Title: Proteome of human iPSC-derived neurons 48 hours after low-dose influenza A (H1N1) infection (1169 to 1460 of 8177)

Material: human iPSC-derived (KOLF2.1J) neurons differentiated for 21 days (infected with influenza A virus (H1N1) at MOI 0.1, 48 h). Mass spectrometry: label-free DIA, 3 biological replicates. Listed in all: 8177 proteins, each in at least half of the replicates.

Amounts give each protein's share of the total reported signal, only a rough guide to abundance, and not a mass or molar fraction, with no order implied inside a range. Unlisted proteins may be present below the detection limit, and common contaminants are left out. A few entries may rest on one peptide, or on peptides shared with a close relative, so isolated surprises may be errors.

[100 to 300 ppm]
gene,protein_name
ADSS2,Adenylosuccinate synthetase isozyme 2
AP3M1,AP-3 complex subunit mu-1
ARL6IP1,ADP-ribosylation factor-like protein 6-interacting protein 1
ATP1A1,Sodium/potassium-transporting ATPase subunit alpha-1
BRSK2/BRSK1,Serine/threonine-protein kinase BRSK2
BSCL2,Seipin
CALB1,Calbindin
COPZ1,Coatomer subunit zeta-1
CYP51A1,Lanosterol 14-alpha demethylase
CYTH3/CYTH2/CYTH1,Cytohesin-3
DNAJB11,DnaJ homolog subfamily B member 11
EFTUD2,116 kDa U5 small nuclear ribonucleoprotein component
EIF4G1,Eukaryotic translation initiation factor 4 gamma 1
EPHB2,Ephrin type-B receptor 2
FADS2,Acyl-CoA 6-desaturase
GAPVD1,GTPase-activating protein and VPS9 domain-containing protein 1
GMFB,Glia maturation factor beta
GPSM1,G-protein-signaling modulator 1
GSPT1/GSPT2,Eukaryotic peptide chain release factor GTP-binding subunit ERF3A
H1-10,Histone H1.10
HSD17B4,Peroxisomal multifunctional enzyme type 2
ITPA,Inosine triphosphate pyrophosphatase
KBTBD11,Kelch repeat and BTB domain-containing protein 11
LMAN1,Protein ERGIC-53
MEAK7,MTOR-associated protein MEAK7
MTCL3,Microtubule cross-linking factor 3
NDUFA11,NADH dehydrogenase [ubiquinone] 1 alpha subcomplex subunit 11
NEO1,Neogenin
PPM1H,Protein phosphatase 1H
RBBP4,Histone-binding protein RBBP4
RNPS1,RNA-binding protein with serine-rich domain 1
SESTD1,SEC14 domain and spectrin repeat-containing protein 1
SF3B2,Splicing factor 3B subunit 2
SF3B3,Splicing factor 3B subunit 3
SPTBN2,"Spectrin beta chain, non-erythrocytic 2"
TMPO,"Lamina-associated polypeptide 2, isoforms beta/gamma"
TRIM3,Tripartite motif-containing protein 3

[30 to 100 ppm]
gene,name
AARSD1,Alanyl-tRNA editing protein Aarsd1
ABI2/ABI1,Abl interactor 2
ABRACL,Costars family protein ABRACL
ACAA2,"3-ketoacyl-CoA thiolase, mitochondrial"
ACACA,Acetyl-CoA carboxylase 1
ACAD8,"Isobutyryl-CoA dehydrogenase, mitochondrial"
ACIN1,Apoptotic chromatin condensation inducer in the nucleus
ACOT9,"Acyl-coenzyme A thioesterase 9, mitochondrial"
ACTN1,Alpha-actinin-1
ACYP1,Acylphosphatase-1
AFDN,Afadin
AFG3L2,Mitochondrial inner membrane m-AAA protease component AFG3L2
AHNAK2,Protein AHNAK2
AIP,AH receptor-interacting protein
AKAP12,A-kinase anchor protein 12
AP1S1/AP1S3/AP1S2,AP-1 complex subunit sigma-1A
AP3B1/AP3B2,AP-3 complex subunit beta-1
ARHGAP1,Rho GTPase-activating protein 1
ARHGAP35,Rho GTPase-activating protein 35
ARHGEF7,Rho guanine nucleotide exchange factor 7
ARL1,ADP-ribosylation factor-like protein 1
ARPC5L,Actin-related protein 2/3 complex subunit 5-like protein
ATAD3A,ATPase family AAA domain-containing protein 3A
ATCAY,Caytaxin
ATP5MK,"ATP synthase F(0) complex subunit k, mitochondrial"
ATP5PD,"ATP synthase peripheral stalk subunit d, mitochondrial"
BCAP31,B-cell receptor-associated protein 31
BCLAF1,Bcl-2-associated transcription factor 1
BIN1,Myc box-dependent-interacting protein 1
BOLA2,BolA-like protein 2
BPHL,Serine hydrolase BPHL
BUB3,Mitotic checkpoint protein BUB3
CAD,Multifunctional protein CAD
CADM1,Cell adhesion molecule 1
CAPN2,Calpain-2 catalytic subunit
CAPRIN1,Caprin-1
CCDC124,Coiled-coil domain-containing protein 124
CD47,Leukocyte surface antigen CD47
CDC37,Hsp90 co-chaperone Cdc37
CDS2,Phosphatidate cytidylyltransferase 2
CHORDC1,Cysteine and histidine-rich domain-containing protein 1
CNTNAP1,Contactin-associated protein 1
COPS5,COP9 signalosome complex subunit 5
CORO2A,Coronin-2A
CPSF6,Cleavage and polyadenylation specificity factor subunit 6
CRACD,Capping protein-inhibiting regulator of actin dynamics
CRAT,Carnitine O-acetyltransferase
CRKL,Crk-like protein
CSNK1A1L/CSNK1A1,Casein kinase I isoform alpha-like
CSNK1D/CSNK1E,Casein kinase I isoform delta
CTPS2,CTP synthase 2
CUL4B,Cullin-4B
CUL5,Cullin-5
CUTA,Protein CutA
DAZAP1,DAZ-associated protein 1
DCTN3,Dynactin subunit 3
DCTN5,Dynactin subunit 5
DCTN6,Dynactin subunit 6
DCXR,L-xylulose reductase
DDX19A/DDX19B,ATP-dependent RNA helicase DDX19A
DDX39A,ATP-dependent RNA helicase DDX39A
DEK,Protein DEK
DHRS7,Dehydrogenase/reductase SDR family member 7
DLG3,Disks large homolog 3
DNAJC6,Auxilin
DPM1,Dolichol-phosphate mannosyltransferase subunit 1
DRAP1,Dr1-associated corepressor
EIF1AX/EIF1AY,"Eukaryotic translation initiation factor 1A, X-chromosomal"
EIF3D,Eukaryotic translation initiation factor 3 subunit D
EIF3G,Eukaryotic translation initiation factor 3 subunit G
EIF3H,Eukaryotic translation initiation factor 3 subunit H
EIF3L,Eukaryotic translation initiation factor 3 subunit L
EIF6,Eukaryotic translation initiation factor 6
ELMOD2,ELMO domain-containing protein 2
ENAH,Protein enabled homolog
EPB41,Protein 4.1
EPHX1,Epoxide hydrolase 1
ERGIC1,Endoplasmic reticulum-Golgi intermediate compartment protein 1
ERLIN2,Erlin-2
ERO1A,ERO1-like protein alpha
EXOC4,Exocyst complex component 4
FAF2,FAS-associated factor 2
FAHD1,"Oxaloacetate tautomerase FAHD1, mitochondrial"
FAM98B,Protein FAM98B
FARP1,"FERM, ARHGEF and pleckstrin domain-containing protein 1"
FBL,rRNA 2'-O-methyltransferase fibrillarin
FEN1,Flap endonuclease 1
FLII,Protein flightless-1 homolog
FLNC,Filamin-C
FMNL2,Formin-like protein 2
FMR1,Fragile X messenger ribonucleoprotein 1
FNBP1L,Formin-binding protein 1-like
FUCA1,Tissue alpha-L-fucosidase
GABARAP/GABARAPL2/GABARAPL1,Gamma-aminobutyric acid receptor-associated protein
GFUS,GDP-L-fucose synthase
GGH,Gamma-glutamyl hydrolase
GMPS,GMP synthase [glutamine-hydrolyzing]
GNA11,Guanine nucleotide-binding protein subunit alpha-11
GPD1L,Glycerol-3-phosphate dehydrogenase 1-like protein
GPRIN1,G protein-regulated inducer of neurite outgrowth 1
GRB2,Growth factor receptor-bound protein 2
GRIPAP1,GRIP1-associated protein 1
GSPT2,Eukaryotic peptide chain release factor GTP-binding subunit ERF3B
GSTA4,Glutathione S-transferase A4
GTF2I,General transcription factor II-I
GTPBP1,GTP-binding protein 1
GUK1,Guanylate kinase
HADH,"Hydroxyacyl-coenzyme A dehydrogenase, mitochondrial"
HIBCH,"3-hydroxyisobutyryl-CoA hydrolase, mitochondrial"
HINT3,Adenosine 5'-monophosphoramidase HINT3
HNRNPF,Heterogeneous nuclear ribonucleoprotein F
HPCAL1,Hippocalcin-like protein 1
HSPA13,Heat shock 70 kDa protein 13
HSPA4L,Heat shock 70 kDa protein 4L
IDH3A,"Isocitrate dehydrogenase [NAD] subunit alpha, mitochondrial"
INPP4A,Inositol polyphosphate-4-phosphatase type I A
INPP5F,Phosphatidylinositide phosphatase SAC2
KHSRP,Far upstream element-binding protein 2
KIF1A,Kinesin-like protein KIF1A
KIF21B,Kinesin-like protein KIF21B
KPNA4,Importin subunit alpha-3
LIN28B,Protein lin-28 homolog B
LINGO1,Leucine-rich repeat and immunoglobulin-like domain-containing nogo receptor-interacting protein 1
LRP1,Prolow-density lipoprotein receptor-related protein 1
LRRC57,Leucine-rich repeat-containing protein 57
LSM6,U6 snRNA-associated Sm-like protein LSm6
LSM8,U6 snRNA-associated Sm-like protein LSm8
LUC7L3,Luc7-like protein 3
MACROD1,ADP-ribose glycohydrolase MACROD1
MAP2K1,Dual specificity mitogen-activated protein kinase kinase 1
MAPK3,Mitogen-activated protein kinase 3
MMS19,MMS19 nucleotide excision repair protein homolog
MPP2,MAGUK p55 subfamily member 2
MRPS11,Small ribosomal subunit protein uS11m
MT-ND1,NADH-ubiquinone oxidoreductase chain 1
MTCH1,Mitochondrial carrier homolog 1
MTX2,Metaxin-2
MVK,Mevalonate kinase
MYO1C,Unconventional myosin-Ic
NAA15,"N-alpha-acetyltransferase 15, NatA auxiliary subunit"
NDUFA10,"NADH dehydrogenase [ubiquinone] 1 alpha subcomplex subunit 10, mitochondrial"
NDUFA12,NADH dehydrogenase [ubiquinone] 1 alpha subcomplex subunit 12
NDUFS5,NADH dehydrogenase [ubiquinone] iron-sulfur protein 5
NECTIN1,Nectin-1
NEDD8,Ubiquitin-like protein NEDD8
NIPSNAP2,Protein NipSnap homolog 2
NIT1,Deaminated glutathione amidase
NLN,"Neurolysin, mitochondrial"
NRBP1,Nuclear receptor-binding protein
NRXN2,Neurexin-2
NSFL1C,NSFL1 cofactor p47
NT5DC2,5'-nucleotidase domain-containing protein 2
NUDT11/NUDT4B/NUDT4/…,Diphosphoinositol polyphosphate phosphohydrolase 3-beta
NXN,Nucleoredoxin
OAT,"Ornithine aminotransferase, mitochondrial"
OGT,UDP-N-acetylglucosamine--peptide N-acetylglucosaminyltransferase 110 kDa subunit
OSTC,Oligosaccharyltransferase complex subunit OSTC
PAIP1,Polyadenylate-binding protein-interacting protein 1
PANK4,4'-phosphopantetheine phosphatase
PAPSS1,Bifunctional 3'-phosphoadenosine 5'-phosphosulfate synthase 1
PBDC1,Protein PBDC1
PCCA,"Propionyl-CoA carboxylase alpha chain, mitochondrial"
PDXK,Pyridoxal kinase
PFAS,Phosphoribosylformylglycinamidine synthase
PITPNA,Phosphatidylinositol transfer protein alpha isoform
PITPNC1,Cytoplasmic phosphatidylinositol transfer protein 1
PLPBP,Pyridoxal phosphate homeostasis protein
PMVK,Phosphomevalonate kinase
PPIP5K2/PPIP5K1,Inositol hexakisphosphate and diphosphoinositol-pentakisphosphate kinase 2
PPM1A/PPM1B,Protein phosphatase 1A
PPM1E,Protein phosphatase 1E
PPP1CC,Serine/threonine-protein phosphatase PP1-gamma catalytic subunit
PPP1R18,Phostensin
PPP5C,Serine/threonine-protein phosphatase 5
PREPL,Prolyl endopeptidase-like
PRPF8,Pre-mRNA-processing-splicing factor 8
PRPSAP2,Phosphoribosyl pyrophosphate synthase-associated protein 2
PRR36,Proline-rich protein 36
PSMD5,26S proteasome non-ATPase regulatory subunit 5
PSMD8,26S proteasome non-ATPase regulatory subunit 8
PSMF1,Proteasome inhibitor PI31 subunit
PTGR1,Prostaglandin reductase 1
PTP4A2,Protein tyrosine phosphatase type IVA 2
PUF60,Poly(U)-binding-splicing factor PUF60
PYCR1,"Pyrroline-5-carboxylate reductase 1, mitochondrial"
RAB21,Ras-related protein Rab-21
RAB23,Ras-related protein Rab-23
RAB33A,Ras-related protein Rab-33A
RAB35,Ras-related protein Rab-35
RAB4A,Ras-related protein Rab-4A
RAB5B,Ras-related protein Rab-5B
RANBP6,Ran-binding protein 6
REEP2,Receptor expression-enhancing protein 2
RET,Proto-oncogene tyrosine-protein kinase receptor Ret
RHOT1,Mitochondrial Rho GTPase 1
RIC8B/RIC8A,Chaperone Ric-8B
RNMT,mRNA cap guanine-N(7) methyltransferase
RPS15,Small ribosomal subunit protein uS19
RTCA,RNA 3'-terminal phosphate cyclase
SACM1L,Phosphatidylinositol-3-phosphatase SAC1
SART3,"Spliceosome associated factor 3, U4/U6 recycling protein"
SBDS,Ribosome maturation protein SBDS
SEC11C,Signal peptidase complex catalytic subunit SEC11C
SEC24C,Protein transport protein Sec24C
SEC63,Translocation protein SEC63 homolog
SF1,Splicing factor 1
SH3GL1/SH3GL2,Endophilin-A2
SIRT2,NAD-dependent protein deacetylase sirtuin-2
SLC1A4,Neutral amino acid transporter A
SMARCC2,SWI/SNF complex subunit SMARCC2
SNRNP200,U5 small nuclear ribonucleoprotein 200 kDa helicase
SNRPA,U1 small nuclear ribonucleoprotein A
SNX1/SNX2,Sorting nexin-1
SNX30,Sorting nexin-30
SNX6,Sorting nexin-6
SORD,Sorbitol dehydrogenase
SPOCK3,Testican-3
SRP68,Signal recognition particle subunit SRP68
SRSF6,Serine/arginine-rich splicing factor 6
STRIP1,Striatin-interacting protein 1
STT3A,Dolichyl-diphosphooligosaccharide--protein glycosyltransferase subunit STT3A
STT3B,Dolichyl-diphosphooligosaccharide--protein glycosyltransferase subunit STT3B
STX12,Syntaxin-12
SUPT16H,FACT complex subunit SPT16
SYNGR1,Synaptogyrin-1
TBC1D24,TBC1 domain family member 24
TBCA,Tubulin-specific chaperone A
TCAF1,TRPM8 channel-associated factor 1
TECR,Very-long-chain enoyl-CoA reductase
TES,Testin
TFCP2/UBP1,Alpha-globin transcription factor CP2
THRAP3,Thyroid hormone receptor-associated protein 3
TIAL1/TIA1,Nucleolysin TIAR
TIMM50,Mitochondrial import inner membrane translocase subunit TIM50
TMEM126A,Transmembrane protein 126A
TMEM43,Transmembrane protein 43
TMX4,Thioredoxin-related transmembrane protein 4
TPP1,Tripeptidyl-peptidase 1
TRMT10C,tRNA methyltransferase 10 homolog C
TSN,Translin
TUT4,Terminal uridylyltransferase 4
TXNDC5,Thioredoxin domain-containing protein 5
UBA2,SUMO-activating enzyme subunit 2
UBA5,Ubiquitin-like modifier-activating enzyme 5
UBA6,Ubiquitin-like modifier-activating enzyme 6
UBAP2L,Ubiquitin-associated protein 2-like
UBE2K,Ubiquitin-conjugating enzyme E2 K
UBE2O,(E3-independent) E2 ubiquitin-conjugating enzyme
UPF1,Regulator of nonsense transcripts 1
UQCRQ,Cytochrome b-c1 complex subunit 8
VAC14,Protein VAC14 homolog
VAPB,Vesicle-associated membrane protein-associated protein B/C
VPS25,Vacuolar protein-sorting-associated protein 25
WDR7,WD repeat-containing protein 7
ZNF207,BUB3-interacting and GLEBS motif-containing protein ZNF207